== Danio rerio si:ch73-22o12.1 – Nectin cell adhesion molecule 3 [E7F6D0] ==

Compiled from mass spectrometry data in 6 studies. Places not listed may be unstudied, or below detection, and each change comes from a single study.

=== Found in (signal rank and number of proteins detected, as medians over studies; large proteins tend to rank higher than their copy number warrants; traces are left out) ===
- embryo  rank 1800 of 7700 (1 study)
- larva  rank 1700 of 6000 (1 study)
- liver  rank 2400 of 5200 (1 study)
- larval trunk  rank 2800 of 5700 (1 study)
- atrium  rank 3700 of 5300 (1 study)

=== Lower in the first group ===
- day 18 (early stationary phase) vs day 7 (mid-exponential phase), in zebrafish PAC2 embryonic cell line cultured cells: 1.7-fold (n=3)

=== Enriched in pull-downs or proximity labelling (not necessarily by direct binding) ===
- AHA-labeled (4 mM, 48 h) vs unlabeled control, in BONCAT (DBCO-agarose click) pull-downs from whole zebrafish larvae: quantified only in AHA 48 h (n=3)